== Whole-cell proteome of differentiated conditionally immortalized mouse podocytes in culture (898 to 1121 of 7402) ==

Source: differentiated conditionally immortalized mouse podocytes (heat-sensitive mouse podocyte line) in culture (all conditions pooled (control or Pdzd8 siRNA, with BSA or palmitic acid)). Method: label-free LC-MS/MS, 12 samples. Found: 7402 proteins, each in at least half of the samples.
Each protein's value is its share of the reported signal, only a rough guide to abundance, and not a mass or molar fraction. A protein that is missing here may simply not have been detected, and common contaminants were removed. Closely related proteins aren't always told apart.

898. Sdhb [Q9CQA3] — 0.016%
899. Gtf2i [Q9ESZ8] — 0.016%
900. Mat2a [Q3THS6] — 0.016%
901. Nme1 [P15532] — 0.016%
902. Nid2 [O88322] — 0.016%
903. Col5a2 [Q3U962] — 0.016%
904. Ppt2 [O35448] — 0.016%
905. Hdac6 [Q9Z2V5] — 0.016%
906. Por [P37040] — 0.016%
907. Acad9 [Q8JZN5] — 0.016%
908. Nup98 [Q6PFD9] — 0.016%
909. Ppm1f [Q8CGA0] — 0.016%
910. Psmb5 [O55234] — 0.016%
911. Anxa11 [P97384] — 0.016%
912. Papss1 [Q60967] — 0.016%
913. Rps2 [P25444] — 0.016%
914. Mroh1 [E0CZ22] — 0.016%
915. Cdc37 [Q61081] — 0.016%
916. Fads2 [Q9Z0R9] — 0.016%
917. Ube2k [P61087] — 0.016%
918. Sae1 [Q9R1T2] — 0.015%
919. Edc4 [Q3UJB9] — 0.015%
920. Sec23ip [Q6NZC7] — 0.015%
921. Bin1 [O08539] — 0.015%
922. Ndufa10 [Q99LC3] — 0.015%
923. Cycs [P62897] — 0.015%
924. Mov10 [P23249] — 0.015%
925. Cpsf6 [Q6NVF9] — 0.015%
926. Dync1li1 [Q8R1Q8] — 0.015%
927. Appl1 [Q8K3H0] — 0.015%
928. Tnpo1 [Q8BFY9] — 0.015%
929. Pcyox1 [Q9CQF9] — 0.015%
930. Ctsl [P06797] — 0.015%
931. Ccdc22 [Q9JIG7] — 0.015%
932. Gart [Q64737] — 0.015%
933. Tom1l2 [Q5SRX1] — 0.015%
934. Pdxdc1 [Q99K01] — 0.015%
935. Eif2s3x [Q9Z0N1] — 0.015%
936. Pi4ka [E9Q3L2] — 0.015%
937. Tubb6 [Q922F4] — 0.015%
938. Tmx3 [Q8BXZ1] — 0.015%
939. Palm3 [A2TJV2] — 0.015%
940. Abce1 [P61222] — 0.015%
941. Sorcs2 [Q9EPR5] — 0.015%
942. Erp29 [P57759] — 0.015%
943. Akr7a2 [Q8CG76] — 0.015%
944. G3bp2 [P97379] — 0.015%
945. Cnpy2 [Q9QXT0] — 0.015%
946. Ap1m1 [P35585] — 0.015%
947. Clasp2 [Q8BRT1] — 0.015%
948. Grn [P28798] — 0.015%
949. Snx9 [Q91VH2] — 0.015%
950. Adamts5 [Q9R001] — 0.015%
951. Parp1 [P11103] — 0.015%
952. Slc44a2 [Q8BY89] — 0.015%
953. Ampd2 [Q9DBT5] — 0.015%
954. Oxct1 [Q9D0K2] — 0.015%
955. Nhlrc2 [Q8BZW8] — 0.015%
956. Bsg [P18572] — 0.015%
957. Rpl26 [P61255] — 0.015%
958. Psmd11 [Q8BG32] — 0.015%
959. Uba2 [Q9Z1F9] — 0.015%
960. Nap1l1 [P28656] — 0.015%
961. Hnrnph1 [O35737] — 0.015%
962. Letm1 [Q9Z2I0] — 0.015%
963. Tbca [P48428] — 0.015%
964. Ube2i [P63280] — 0.015%
965. S100a11 [P50543] — 0.015%
966. Serpinb6b [O08804] — 0.015%
967. Erap1 [Q9EQH2] — 0.015%
968. Sfxn3 [Q91V61] — 0.015%
969. Pgrmc1 [O55022] — 0.015%
970. Flot2 [Q60634] — 0.015%
971. Septin9 [Q80UG5] — 0.015%
972. Sun2 [Q8BJS4] — 0.015%
973. Pura [P42669] — 0.014%
974. Prpf19 [Q99KP6] — 0.014%
975. Nono [Q99K48] — 0.014%
976. Cops5 [O35864] — 0.014%
977. Nptn [P97300] — 0.014%
978. Hint1 [P70349] — 0.014%
979. Arfip1 [G5E8V9] — 0.014%
980. Slc12a4 [Q9JIS8] — 0.014%
981. Ak1 [Q9R0Y5] — 0.014%
982. RTRAF [Q9CQE8] — 0.014%
983. Raly [Q64012] — 0.014%
984. Synm [Q70IV5] — 0.014%
985. Tcea1 [P10711] — 0.014%
986. Sec24c [G3X972] — 0.014%
987. Swap70 [Q6A028] — 0.014%
988. Pdlim2 [Q8R1G6] — 0.014%
989. Hnrnpf [Q9Z2X1] — 0.014%
990. Tomm70 [Q9CZW5] — 0.014%
991. Snx7 [Q9CY18] — 0.014%
992. Cd44 [P15379] — 0.014%
993. Oxr1 [Q4KMM3] — 0.014%
994. Stam2 [O88811] — 0.014%
995. Impdh2 [P24547] — 0.014%
996. Acbd5 [Q5XG73] — 0.014%
997. Snx27 [Q3UHD6] — 0.014%
998. Hexa [P29416] — 0.014%
999. Comt [O88587] — 0.014%
1000. Bub3 [Q9WVA3] — 0.014%
1001. Ptpn14 [Q62130] — 0.014%
1002. Dnajc10 [Q9DC23] — 0.014%
1003. Hnrnpll [Q921F4] — 0.014%
1004. Eif2a [Q8BJW6] — 0.014%
1005. Hnrnpul1 [Q8VDM6] — 0.014%
1006. Cttnbp2nl [Q99LJ0] — 0.014%
1007. Prpf3 [Q922U1] — 0.014%
1008. Sarnp [Q9D1J3] — 0.014%
1009. Stxbp3 [Q60770] — 0.014%
1010. Gulp1 [Q8K2A1] — 0.014%
1011. Cotl1 [Q9CQI6] — 0.014%
1012. Snx30 [Q8CE50] — 0.014%
1013. Fkbp1a [P26883] — 0.014%
1014. Tuba4a [P68368] — 0.014%
1015. Fam114a1 [Q9D281] — 0.014%
1016. Fndc3b [Q6NWW9] — 0.014%
1017. Hp1bp3 [Q3TEA8] — 0.014%
1018. Exoc7 [O35250] — 0.014%
1019. Rpl23 [P62830] — 0.014%
1020. Acat1 [Q8QZT1] — 0.014%
1021. Cul2 [Q9D4H8] — 0.014%
1022. Alcam [Q61490] — 0.014%
1023. Ipo5 [Q8BKC5] — 0.014%
1024. Inpp5f [Q8CDA1] — 0.014%
1025. Gps1 [Q99LD4] — 0.014%
1026. Acaa1a [Q921H8] — 0.014%
1027. Smc3 [Q9CW03] — 0.014%
1028. Pcnp [Q6P8I4] — 0.014%
1029. Ppp1r18 [Q8BQ30] — 0.014%
1030. Nup214 [Q80U93] — 0.014%
1031. Mesd [Q9ERE7] — 0.014%
1032. Gpx1 [P11352] — 0.014%
1033. Casp8 [O89110] — 0.014%
1034. Smc1a [Q9CU62] — 0.014%
1035. Usp7 [Q6A4J8] — 0.014%
1036. Cgnl1 [Q6AW69] — 0.014%
1037. Spart [Q8R1X6] — 0.014%
1038. Xrn2 [Q9DBR1] — 0.014%
1039. Dock7 [Q8R1A4] — 0.014%
1040. Eif4g3 [Q80XI3] — 0.014%
1041. Api5 [O35841] — 0.014%
1042. Nup155 [Q99P88] — 0.014%
1043. Cacybp [Q9CXW3] — 0.014%
1044. Clu [Q06890] — 0.014%
1045. Mogs [Q80UM7] — 0.014%
1046. Srrt [Q99MR6] — 0.014%
1047. Tecr [Q9CY27] — 0.014%
1048. Psma7 [Q9Z2U0] — 0.014%
1049. Hnrnpa0 [Q9CX86] — 0.014%
1050. Dnajb1 [Q9QYJ3] — 0.014%
1051. Impact [O55091] — 0.013%
1052. Cnpy4 [Q8BQ47] — 0.013%
1053. Triobp [Q99KW3] — 0.013%
1054. Map3k20 [Q9ESL4] — 0.013%
1055. Mapt [P10637] — 0.013%
1056. H6pd [Q8CFX1] — 0.013%
1057. Supt16h [Q920B9] — 0.013%
1058. Nae1 [Q8VBW6] — 0.013%
1059. Ogdhl [B2RXT3] — 0.013%
1060. Supt5h [O55201] — 0.013%
1061. Agl [F8VPN4] — 0.013%
1062. Rpl15 [Q9CZM2] — 0.013%
1063. Mtco2 [P00405] — 0.013%
1064. Stxbp2 [Q64324] — 0.013%
1065. Phldb1 [Q6PDH0] — 0.013%
1066. Nop56 [Q9D6Z1] — 0.013%
1067. Trip12 [G5E870] — 0.013%
1068. Sacm1l [Q9EP69] — 0.013%
1069. Rab21 [P35282] — 0.013%
1070. Rab11fip5 [Q8R361] — 0.013%
1071. Lgals3bp [Q07797] — 0.013%
1072. Micall2 [Q3TN34] — 0.013%
1073. Ces2e [Q8BK48] — 0.013%
1074. Psmd9 [Q9CR00] — 0.013%
1075. Akap9 [Q70FJ1] — 0.013%
1076. Sec61a1 [P61620] — 0.013%
1077. Tom1 [O88746] — 0.013%
1078. Ccdc47 [Q9D024] — 0.013%
1079. Rps14 [P62264] — 0.013%
1080. Atp1b3 [P97370] — 0.013%
1081. Tapbp [Q9R233] — 0.013%
1082. Srp72 [F8VQC1] — 0.013%
1083. Rin1 [Q921Q7] — 0.013%
1084. Septin2 [P42208] — 0.013%
1085. Acadsb [Q9DBL1] — 0.013%
1086. Ifi30 [Q9ESY9] — 0.013%
1087. Rps16 [P14131] — 0.013%
1088. Adam9 [Q61072] — 0.013%
1089. Npnt [Q91V88] — 0.013%
1090. Faf2 [Q3TDN2] — 0.013%
1091. S100a10 [P08207] — 0.013%
1092. Nsf [P46460] — 0.013%
1093. Plxna1 [P70206] — 0.013%
1094. Trip6 [Q9Z1Y4] — 0.013%
1095. Rps6 [P62754] — 0.013%
1096. Arfgap2 [Q99K28] — 0.013%
1097. Nxn [P97346] — 0.013%
1098. Vps4b [P46467] — 0.013%
1099. Ddx42 [Q810A7] — 0.013%
1100. Psmb7 [P70195] — 0.013%
1101. Map1b [P14873] — 0.013%
1102. Psma2 [P49722] — 0.013%
1103. Samm50 [Q8BGH2] — 0.013%
1104. Palm [Q9Z0P4] — 0.013%
1105. Arhgdib [Q61599] — 0.013%
1106. Mapre1 [Q61166] — 0.013%
1107. Snx18 [Q91ZR2] — 0.013%
1108. Fnbp1l [Q8K012] — 0.013%
1109. Adamtsl4 [Q80T21] — 0.013%
1110. Plod1 [Q9R0E2] — 0.013%
1111. Arhgap29 [Q8CGF1] — 0.013%
1112. Sub1 [P11031] — 0.013%
1113. Pld3 [O35405] — 0.013%
1114. Neu1 [O35657] — 0.013%
1115. Q91V76, Ester hydrolase C11orf54 homolog — 0.013%
1116. Abcd3 [P55096] — 0.013%
1117. Prkar1a [Q9DBC7] — 0.013%
1118. Postn [Q62009] — 0.013%
1119. Acad8 [Q9D7B6] — 0.013%
1120. Nisch [Q80TM9] — 0.013%
1121. Pfas [Q5SUR0] — 0.012%